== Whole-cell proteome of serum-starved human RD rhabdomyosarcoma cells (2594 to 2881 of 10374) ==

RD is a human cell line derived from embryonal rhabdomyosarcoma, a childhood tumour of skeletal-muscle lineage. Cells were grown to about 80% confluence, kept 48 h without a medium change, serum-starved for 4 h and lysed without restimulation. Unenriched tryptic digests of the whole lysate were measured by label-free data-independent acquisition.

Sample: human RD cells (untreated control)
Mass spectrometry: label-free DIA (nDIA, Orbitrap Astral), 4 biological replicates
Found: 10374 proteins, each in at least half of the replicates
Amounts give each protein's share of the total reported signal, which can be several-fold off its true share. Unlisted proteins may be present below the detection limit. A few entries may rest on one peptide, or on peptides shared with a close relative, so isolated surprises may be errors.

CD2AP (CD2-associated protein) [Q9Y5K6]  58 ppm
SPIN1 (Spindlin-1) [Q9Y657]  58 ppm
HERC5 (E3 ISG15--protein ligase HERC5) [Q9UII4]  57 ppm
VPS18 (Vacuolar protein sorting-associated protein 18 homolog) [Q9P253]  57 ppm
KRT81 (Keratin, type II cuticular Hb1) [Q14533]  57 ppm
RABGAP1 (Rab GTPase-activating protein 1) [Q9Y3P9]  57 ppm
MRPL28 (Large ribosomal subunit protein bL28m) [Q13084]  57 ppm
H2BC1 (Histone H2B type 1-A) [Q96A08]  57 ppm
ATP6AP2 (Renin receptor) [O75787]  57 ppm
ASCC2 (Activating signal cointegrator 1 complex subunit 2) [Q9H1I8]  57 ppm
SH3PXD2B (SH3 and PX domain-containing protein 2B) [A1X283]  57 ppm
TBRG4 (FAST kinase domain-containing protein 4) [Q969Z0]  57 ppm
POLR1G (DNA-directed RNA polymerase I subunit RPA34) [O15446]  57 ppm
MRPL49 (Large ribosomal subunit protein mL49) [Q13405]  57 ppm
ANKFY1 (Rabankyrin-5) [Q9P2R3]  57 ppm
INPP5F (Phosphatidylinositide phosphatase SAC2) [Q9Y2H2]  57 ppm
CPSF2 (Cleavage and polyadenylation specificity factor subunit 2) [Q9P2I0]  57 ppm
GMPR2 (GMP reductase 2) [Q9P2T1]  57 ppm
MOB4 (MOB-like protein phocein) [Q9Y3A3]  57 ppm
DNAJC2 (DnaJ homolog subfamily C member 2) [Q99543]  57 ppm
TRIP11 (Thyroid receptor-interacting protein 11) [Q15643]  57 ppm
ALDH16A1 (Aldehyde dehydrogenase family 16 member A1) [Q8IZ83]  57 ppm
PSME4 (Proteasome activator complex subunit 4) [Q14997]  57 ppm
LEMD3 (Inner nuclear membrane protein Man1) [Q9Y2U8]  57 ppm
ENOPH1 (Enolase-phosphatase E1) [Q9UHY7]  57 ppm
NDUFS7 (NADH dehydrogenase [ubiquinone] iron-sulfur protein 7, mitochondrial) [O75251]  57 ppm
HAGH (Hydroxyacylglutathione hydrolase, mitochondrial) [Q16775]  57 ppm
POLR1E (DNA-directed RNA polymerase I subunit RPA49) [Q9GZS1]  57 ppm
TMED4 (Transmembrane emp24 domain-containing protein 4) [Q7Z7H5]  57 ppm
ARHGAP18 (Rho GTPase-activating protein 18) [Q8N392]  57 ppm
PPIL3 (Peptidyl-prolyl cis-trans isomerase-like 3) [Q9H2H8]  57 ppm
CHMP7 (Charged multivesicular body protein 7) [Q8WUX9]  57 ppm
GNG2 (Guanine nucleotide-binding protein G(I)/G(S)/G(O) subunit gamma-2) [P59768]  57 ppm
OSBPL8 (Oxysterol-binding protein-related protein 8) [Q9BZF1]  57 ppm
ACSL4 (Long-chain-fatty-acid--CoA ligase 4) [O60488]  56 ppm
LACTB2 (Endoribonuclease LACTB2) [Q53H82]  56 ppm
DHX29 (ATP-dependent RNA helicase DHX29) [Q7Z478]  56 ppm
KNTC1 (Kinetochore-associated protein 1) [P50748]  56 ppm
CDH2 (Cadherin-2) [P19022]  56 ppm
PDCD2L (Programmed cell death protein 2-like) [Q9BRP1]  56 ppm
MRE11 (Double-strand break repair protein MRE11) [P49959]  56 ppm
BCL10 (B-cell lymphoma/leukemia 10) [O95999]  56 ppm
UTP3 (Something about silencing protein 10) [Q9NQZ2]  56 ppm
CCDC86 (Coiled-coil domain-containing protein 86) [Q9H6F5]  56 ppm
LLPH (Protein LLP homolog) [Q9BRT6]  56 ppm
YLPM1 (YLP motif-containing protein 1) [P49750]  56 ppm
NELFCD (Negative elongation factor C/D) [Q8IXH7]  56 ppm
CDK5 (Cyclin-dependent kinase 5) [Q00535]  56 ppm
OGFOD1 (Prolyl 3-hydroxylase OGFOD1) [Q8N543]  56 ppm
CNOT3 (CCR4-NOT transcription complex subunit 3) [O75175]  56 ppm
SNAPIN (SNARE-associated protein Snapin) [O95295]  56 ppm
PPP6R3 (Serine/threonine-protein phosphatase 6 regulatory subunit 3) [Q5H9R7]  56 ppm
LIG1 (DNA ligase 1) [P18858]  56 ppm
SDHC (Succinate dehydrogenase cytochrome b560 subunit, mitochondrial) [Q99643]  56 ppm
LARP4B (La-related protein 4B) [Q92615]  56 ppm
PGGT1B (Geranylgeranyl transferase type-1 subunit beta) [P53609]  56 ppm
SKIC3 (Superkiller complex protein 3) [Q6PGP7]  56 ppm
MGMT (Methylated-DNA--protein-cysteine methyltransferase) [P16455]  56 ppm
CIAO2B (Cytosolic iron-sulfur assembly component 2B) [Q9Y3D0]  56 ppm
MRPL44 (Large ribosomal subunit protein mL44) [Q9H9J2]  56 ppm
CFAP20 (Cilia- and flagella-associated protein 20) [Q9Y6A4]  56 ppm
PRIM2 (DNA primase large subunit) [P49643]  56 ppm
GINS3 (DNA replication complex GINS protein PSF3) [Q9BRX5]  56 ppm
ZNF638 (Zinc finger protein 638) [Q14966]  55 ppm
SQOR (Sulfide:quinone oxidoreductase, mitochondrial) [Q9Y6N5]  55 ppm
MCU (Calcium uniporter protein, mitochondrial) [Q8NE86]  55 ppm
STK25 (Serine/threonine-protein kinase 25) [O00506]  55 ppm
DOHH (Deoxyhypusine hydroxylase) [Q9BU89]  55 ppm
MIEN1 (Migration and invasion enhancer 1) [Q9BRT3]  55 ppm
SGTB (Small glutamine-rich tetratricopeptide repeat-containing protein beta) [Q96EQ0]  55 ppm
APOO (MICOS complex subunit MIC26) [Q9BUR5]  55 ppm
GHITM (Growth hormone-inducible transmembrane protein) [Q9H3K2]  55 ppm
PGM2L1 (Glucose 1,6-bisphosphate synthase) [Q6PCE3]  55 ppm
TTC9C (Tetratricopeptide repeat protein 9C) [Q8N5M4]  55 ppm
RDH14 (Retinol dehydrogenase 14) [Q9HBH5]  55 ppm
JUP (Junction plakoglobin) [P14923]  55 ppm
DBT (Lipoamide acyltransferase component of branched-chain alpha-keto acid dehydrogenase complex, mitochondrial) [P11182]  55 ppm
C11orf68 (UPF0696 protein C11orf68) [Q9H3H3]  55 ppm
ENY2 (Transcription and mRNA export factor ENY2) [Q9NPA8]  55 ppm
OTUD6B (Deubiquitinase OTUD6B) [Q8N6M0]  55 ppm
PTGFRN (Prostaglandin F2 receptor negative regulator) [Q9P2B2]  55 ppm
PUM1 (Pumilio homolog 1) [Q14671]  55 ppm
CBFB (Core-binding factor subunit beta) [Q13951]  55 ppm
CIP2A (Protein CIP2A) [Q8TCG1]  55 ppm
CD151 (CD151 antigen) [P48509]  55 ppm
TRIM16 (Tripartite motif-containing protein 16) [O95361]  55 ppm
C11orf98 (Uncharacterized protein C11orf98) [E9PRG8]  55 ppm
COPS7B (COP9 signalosome complex subunit 7b) [Q9H9Q2]  55 ppm
LYRM7 (Complex III assembly factor LYRM7) [Q5U5X0]  55 ppm
CELF1 (CUGBP Elav-like family member 1) [Q92879]  55 ppm
FAF1 (FAS-associated factor 1) [Q9UNN5]  55 ppm
TIMM8B (Mitochondrial import inner membrane translocase subunit Tim8 B) [Q9Y5J9]  55 ppm
PPIE (Peptidyl-prolyl cis-trans isomerase E) [Q9UNP9]  55 ppm
DHX8 (ATP-dependent RNA helicase DHX8) [Q14562]  54 ppm
WDR4 (tRNA (guanine-N(7)-)-methyltransferase non-catalytic subunit WDR4) [P57081]  54 ppm
NDUFAF4 (NADH dehydrogenase [ubiquinone] 1 alpha subcomplex assembly factor 4) [Q9P032]  54 ppm
ATL2 (Atlastin-2) [Q8NHH9]  54 ppm
RBM34 (RNA-binding protein 34) [P42696]  54 ppm
ABCF3 (ATP-binding cassette sub-family F member 3) [Q9NUQ8]  54 ppm
ARGLU1 (Arginine and glutamate-rich protein 1) [Q9NWB6]  54 ppm
CYB5A (Cytochrome b5) [P00167]  54 ppm
RER1 (Protein RER1) [O15258]  54 ppm
PRAF2 (PRA1 family protein 2) [O60831]  54 ppm
TRMT5 (tRNA (guanine(37)-N(1))-methyltransferase) [Q32P41]  54 ppm
ACTR1B (Beta-centractin) [P42025]  54 ppm
KPNA4 (Importin subunit alpha-3) [O00629]  54 ppm
PSMB8 (Proteasome subunit beta type-8) [P28062]  54 ppm
ZC3H14 (Zinc finger CCCH domain-containing protein 14) [Q6PJT7]  54 ppm
BNIP1 (Vesicle transport protein SEC20) [Q12981]  54 ppm
THOC1 (THO complex subunit 1) [Q96FV9]  54 ppm
GPKOW (G-patch domain and KOW motifs-containing protein) [Q92917]  54 ppm
TXN2 (Thioredoxin, mitochondrial) [Q99757]  54 ppm
NDUFA3 (NADH dehydrogenase [ubiquinone] 1 alpha subcomplex subunit 3) [O95167]  54 ppm
APP (Amyloid-beta precursor protein) [P05067]  54 ppm
HINT2 (Adenosine 5'-monophosphoramidase HINT2) [Q9BX68]  54 ppm
TMEM30A (Cell cycle control protein 50A) [Q9NV96]  54 ppm
CWC27 (Spliceosome-associated protein CWC27 homolog) [Q6UX04]  54 ppm
AP3B2 (AP-3 complex subunit beta-2) [Q13367]  54 ppm
EHD2 (EH domain-containing protein 2) [Q9NZN4]  54 ppm
TRUB1 (Pseudouridylate synthase TRUB1) [Q8WWH5]  54 ppm
SUN1 (SUN domain-containing protein 1) [O94901]  54 ppm
VPS26B (Vacuolar protein sorting-associated protein 26B) [Q4G0F5]  54 ppm
AHCTF1 (Protein ELYS) [Q8WYP5]  54 ppm
HSPB8 (Heat shock protein beta-8) [Q9UJY1]  54 ppm
RBM27 (RNA-binding protein 27) [Q9P2N5]  54 ppm
DIP2B (Disco-interacting protein 2 homolog B) [Q9P265]  54 ppm
THYN1 (Thymocyte nuclear protein 1) [Q9P016]  54 ppm
OAS3 (2'-5'-oligoadenylate synthase 3) [Q9Y6K5]  54 ppm
CDK5RAP3 (CDK5 regulatory subunit-associated protein 3) [Q96JB5]  54 ppm
ALDH3A2 (Aldehyde dehydrogenase family 3 member A2) [P51648]  54 ppm
EIF4E2 (Eukaryotic translation initiation factor 4E type 2) [O60573]  54 ppm
SDF2L1 (Stromal cell-derived factor 2-like protein 1) [Q9HCN8]  54 ppm
SCARB1 (Scavenger receptor class B member 1) [Q8WTV0]  54 ppm
DNAJB6 (DnaJ homolog subfamily B member 6) [O75190]  54 ppm
GBE1 (1,4-alpha-glucan-branching enzyme) [Q04446]  54 ppm
SKIC2 (Superkiller complex protein 2) [Q15477]  54 ppm
PPFIBP2 (Liprin-beta-2) [Q8ND30]  53 ppm
SEC24A (Protein transport protein Sec24A) [O95486]  53 ppm
PDXK (Pyridoxal kinase) [O00764]  53 ppm
SCO1 (Protein SCO1 homolog, mitochondrial) [O75880]  53 ppm
CCDC25 (Coiled-coil domain-containing protein 25) [Q86WR0]  53 ppm
DIMT1 (Dimethyladenosine transferase) [Q9UNQ2]  53 ppm
RBM15 (RNA-binding protein 15) [Q96T37]  53 ppm
IER3IP1 (Immediate early response 3-interacting protein 1) [Q9Y5U9]  53 ppm
EMC3 (ER membrane protein complex subunit 3) [Q9P0I2]  53 ppm
ITGA4 (Integrin alpha-4) [P13612]  53 ppm
AGO1 (Protein argonaute-1) [Q9UL18]  53 ppm
WDR74 (WD repeat-containing protein 74) [Q6RFH5]  53 ppm
POLR2L (DNA-directed RNA polymerases I, II, and III subunit RPABC5) [P62875]  53 ppm
DNTTIP2 (Deoxynucleotidyltransferase terminal-interacting protein 2) [Q5QJE6]  53 ppm
CISD1 (CDGSH iron-sulfur domain-containing protein 1) [Q9NZ45]  53 ppm
SERPINE1 (Plasminogen activator inhibitor 1) [P05121]  53 ppm
TKFC (Triokinase/FMN cyclase) [Q3LXA3]  53 ppm
SP140L (Nuclear body protein SP140-like protein) [Q9H930]  53 ppm
ARMC8 (Armadillo repeat-containing protein 8) [Q8IUR7]  53 ppm
SEC24B (Protein transport protein Sec24B) [O95487]  53 ppm
RAB3D (Ras-related protein Rab-3D) [O95716]  53 ppm
BRI3BP (BRI3-binding protein) [Q8WY22]  53 ppm
PHF6 (PHD finger protein 6) [Q8IWS0]  53 ppm
ABR (Active breakpoint cluster region-related protein) [Q12979]  53 ppm
RAD21 (Double-strand-break repair protein rad21 homolog) [O60216]  53 ppm
PTPN12 (Tyrosine-protein phosphatase non-receptor type 12) [Q05209]  53 ppm
TOR1A (Torsin-1A) [O14656]  53 ppm
MRPS25 (Small ribosomal subunit protein mS25) [P82663]  53 ppm
GABPA (GA-binding protein alpha chain) [Q06546]  53 ppm
MAN2A1 (Alpha-mannosidase 2) [Q16706]  53 ppm
CPSF4 (Cleavage and polyadenylation specificity factor subunit 4) [O95639]  53 ppm
APPL1 (DCC-interacting protein 13-alpha) [Q9UKG1]  53 ppm
UBXN6 (UBX domain-containing protein 6) [Q9BZV1]  53 ppm
TNNT2 (Troponin T, cardiac muscle) [P45379]  53 ppm
CDK12 (Cyclin-dependent kinase 12) [Q9NYV4]  53 ppm
CCNK (Cyclin-K) [O75909]  53 ppm
ALAD (Delta-aminolevulinic acid dehydratase) [P13716]  53 ppm
IRF2BP2 (Interferon regulatory factor 2-binding protein 2) [Q7Z5L9]  52 ppm
LTV1 (Protein LTV1 homolog) [Q96GA3]  52 ppm
SCPEP1 (Retinoid-inducible serine carboxypeptidase) [Q9HB40]  52 ppm
PDXDC1 (Pyridoxal-dependent decarboxylase domain-containing protein 1) [Q6P996]  52 ppm
UBE3A (Ubiquitin-protein ligase E3A) [Q05086]  52 ppm
CTSL (Procathepsin L) [P07711]  52 ppm
VPS4A (Vacuolar protein sorting-associated protein 4A) [Q9UN37]  52 ppm
SUPV3L1 (ATP-dependent RNA helicase SUPV3L1, mitochondrial) [Q8IYB8]  52 ppm
DOCK7 (Dedicator of cytokinesis protein 7) [Q96N67]  52 ppm
TRMT6 (tRNA (adenine(58)-N(1))-methyltransferase non-catalytic subunit TRM6) [Q9UJA5]  52 ppm
PHAX (Phosphorylated adapter RNA export protein) [Q9H814]  52 ppm
MAP1S (Microtubule-associated protein 1S) [Q66K74]  52 ppm
TACC2 (Transforming acidic coiled-coil-containing protein 2) [O95359]  52 ppm
SLTM (SAFB-like transcription modulator) [Q9NWH9]  52 ppm
RPS6KA3 (Ribosomal protein S6 kinase alpha-3) [P51812]  52 ppm
CHD7 (Chromodomain-helicase-DNA-binding protein 7) [Q9P2D1]  52 ppm
ELP2 (Elongator complex protein 2) [Q6IA86]  52 ppm
DNAJC19 (Mitochondrial import inner membrane translocase subunit TIM14) [Q96DA6]  52 ppm
ROCK1 (Rho-associated protein kinase 1) [Q13464]  52 ppm
TUBGCP2 (Gamma-tubulin complex component 2) [Q9BSJ2]  52 ppm
COX17 (Cytochrome c oxidase copper chaperone) [Q14061]  52 ppm
RAP2A (Ras-related protein Rap-2a) [P10114]  52 ppm
PARP4 (Protein mono-ADP-ribosyltransferase PARP4) [Q9UKK3]  52 ppm
MYL1 (Myosin light chain 1/3, skeletal muscle isoform) [P05976]  52 ppm
GCLC (Glutamate--cysteine ligase catalytic subunit) [P48506]  52 ppm
SCOC (Short coiled-coil protein) [Q9UIL1]  52 ppm
ARL2BP (ADP-ribosylation factor-like protein 2-binding protein) [Q9Y2Y0]  52 ppm
METTL1 (tRNA (guanine-N(7)-)-methyltransferase) [Q9UBP6]  52 ppm
NIFK (MKI67 FHA domain-interacting nucleolar phosphoprotein) [Q9BYG3]  52 ppm
PEX19 (Peroxisomal biogenesis factor 19) [P40855]  52 ppm
GPX7 (Glutathione peroxidase 7) [Q96SL4]  52 ppm
SCAF4 (SR-related and CTD-associated factor 4) [O95104]  52 ppm
MRPS15 (Small ribosomal subunit protein uS15m) [P82914]  52 ppm
MRPL20 (Large ribosomal subunit protein bL20m) [Q9BYC9]  52 ppm
RPRD1A (Regulation of nuclear pre-mRNA domain-containing protein 1A) [Q96P16]  52 ppm
PTPN23 (Tyrosine-protein phosphatase non-receptor type 23) [Q9H3S7]  52 ppm
ORC2 (Origin recognition complex subunit 2) [Q13416]  52 ppm
STXBP1 (Syntaxin-binding protein 1) [P61764]  52 ppm
INF2 (Inverted formin-2) [Q27J81]  52 ppm
PARN (Poly(A)-specific ribonuclease PARN) [O95453]  52 ppm
CDC42EP4 (Cdc42 effector protein 4) [Q9H3Q1]  52 ppm
MEPCE (7SK snRNA methylphosphate capping enzyme) [Q7L2J0]  52 ppm
GNPDA2 (Glucosamine-6-phosphate deaminase 2) [Q8TDQ7]  52 ppm
USP24 (Ubiquitin carboxyl-terminal hydrolase 24) [Q9UPU5]  52 ppm
SMARCA1 (SWI/SNF-related matrix-associated actin-dependent regulator of chromatin subfamily A member 1) [P28370]  52 ppm
TGOLN2 (Trans-Golgi network integral membrane protein 2) [O43493]  52 ppm
SRPK2 (SRSF protein kinase 2) [P78362]  52 ppm
DRG2 (Developmentally-regulated GTP-binding protein 2) [P55039]  52 ppm
CENPF (Centromere protein F) [P49454]  52 ppm
CASP7 (Caspase-7) [P55210]  52 ppm
SCYL1 (N-terminal kinase-like protein) [Q96KG9]  52 ppm
RAP2B (Ras-related protein Rap-2b) [P61225]  51 ppm
TPX2 (Targeting protein for Xklp2) [Q9ULW0]  51 ppm
KPNA1 (Importin subunit alpha-5) [P52294]  51 ppm
CDK4 (Cyclin-dependent kinase 4) [P11802]  51 ppm
NAA40 (N-alpha-acetyltransferase 40) [Q86UY6]  51 ppm
CRNKL1 (Crooked neck-like protein 1) [Q9BZJ0]  51 ppm
HEXA (Beta-hexosaminidase subunit alpha) [P06865]  51 ppm
PKN1 (Serine/threonine-protein kinase N1) [Q16512]  51 ppm
RAI14 (Ankycorbin) [Q9P0K7]  51 ppm
UNC119B (Protein unc-119 homolog B) [A6NIH7]  51 ppm
FAM114A1 (Protein NOXP20) [Q8IWE2]  51 ppm
RBX1 (E3 ubiquitin-protein ligase RBX1) [P62877]  51 ppm
BICD2 (Protein bicaudal D homolog 2) [Q8TD16]  51 ppm
ABCB7 (Iron-sulfur clusters transporter ABCB7, mitochondrial) [O75027]  51 ppm
GUK1 (Guanylate kinase) [Q16774]  51 ppm
DDX24 (ATP-dependent RNA helicase DDX24) [Q9GZR7]  51 ppm
UBE3C (Ubiquitin-protein ligase E3C) [Q15386]  51 ppm
SHOC2 (Leucine-rich repeat protein SHOC-2) [Q9UQ13]  51 ppm
GYG1 (Glycogenin-1) [P46976]  51 ppm
RWDD4 (RWD domain-containing protein 4) [Q6NW29]  51 ppm
MSMO1 (Methylsterol monooxygenase 1) [Q15800]  51 ppm
STAT2 (Signal transducer and activator of transcription 2) [P52630]  51 ppm
CNOT10 (CCR4-NOT transcription complex subunit 10) [Q9H9A5]  51 ppm
NEDD4L (E3 ubiquitin-protein ligase NEDD4-like) [Q96PU5]  51 ppm
PPIL4 (Peptidyl-prolyl cis-trans isomerase-like 4) [Q8WUA2]  51 ppm
SRC (Proto-oncogene tyrosine-protein kinase Src) [P12931]  51 ppm
GSDMD (Gasdermin-D) [P57764]  51 ppm
NUDT19 (Acyl-coenzyme A diphosphatase NUDT19) [A8MXV4]  51 ppm
NOP9 (Nucleolar protein 9) [Q86U38]  51 ppm
TOMM6 (Mitochondrial import receptor subunit TOM6 homolog) [Q96B49]  51 ppm
SPOUT1 (28S rRNA (uridine-N(3))-methyltransferase) [Q5T280]  51 ppm
ARHGAP35 (Rho GTPase-activating protein 35) [Q9NRY4]  51 ppm
ARFGEF1 (Brefeldin A-inhibited guanine nucleotide-exchange protein 1) [Q9Y6D6]  50 ppm
EGFR (Epidermal growth factor receptor) [P00533]  50 ppm
CTHRC1 (Collagen triple helix repeat-containing protein 1) [Q96CG8]  50 ppm
UBE2S (Ubiquitin-conjugating enzyme E2 S) [Q16763]  50 ppm
PNKP (Bifunctional polynucleotide phosphatase/kinase) [Q96T60]  50 ppm
RRAGB (Ras-related GTP-binding protein B) [Q5VZM2]  50 ppm
FBXL18 (F-box/LRR-repeat protein 18) [Q96ME1]  50 ppm
LPP (Lipoma-preferred partner) [Q93052]  50 ppm
RACGAP1 (Rac GTPase-activating protein 1) [Q9H0H5]  50 ppm
KDM2A (Lysine-specific demethylase 2A) [Q9Y2K7]  50 ppm
LEMD2 (LEM domain-containing protein 2) [Q8NC56]  50 ppm
ARPP19 (cAMP-regulated phosphoprotein 19) [P56211]  50 ppm
FKBP7 (Peptidyl-prolyl cis-trans isomerase FKBP7) [Q9Y680]  50 ppm
STK38 (Serine/threonine-protein kinase 38) [Q15208]  50 ppm
PPP2R5E (Serine/threonine-protein phosphatase 2A 56 kDa regulatory subunit epsilon isoform) [Q16537]  50 ppm
IAH1 (Isoamyl acetate-hydrolyzing esterase 1 homolog) [Q2TAA2]  50 ppm
ADA (Adenosine deaminase) [P00813]  50 ppm
SF3B5 (Splicing factor 3B subunit 5) [Q9BWJ5]  50 ppm
ADAM17 (Disintegrin and metalloproteinase domain-containing protein 17) [P78536]  50 ppm
MKKS (Alternative protein MKKS) [Q9HB66]  50 ppm
TXNRD2 (Thioredoxin reductase 2, mitochondrial) [Q9NNW7]  50 ppm
PRPF38B (Pre-mRNA-splicing factor 38B) [Q5VTL8]  50 ppm
BROX (BRO1 domain-containing protein BROX) [Q5VW32]  50 ppm
UBE2E2 (Ubiquitin-conjugating enzyme E2 E2) [Q96LR5]  50 ppm
PIGS (GPI-anchor transamidase component PIGS) [Q96S52]  50 ppm
CDC27 (Cell division cycle protein 27 homolog) [P30260]  50 ppm
ATG16L1 (Autophagy-related protein 16-1) [Q676U5]  50 ppm
RELA (Transcription factor p65) [Q04206]  50 ppm
CBL (E3 ubiquitin-protein ligase CBL) [P22681]  50 ppm
SAP30BP (SAP30-binding protein) [Q9UHR5]  50 ppm
CUL5 (Cullin-5) [Q93034]  50 ppm
SCAMP1 (Secretory carrier-associated membrane protein 1) [O15126]  50 ppm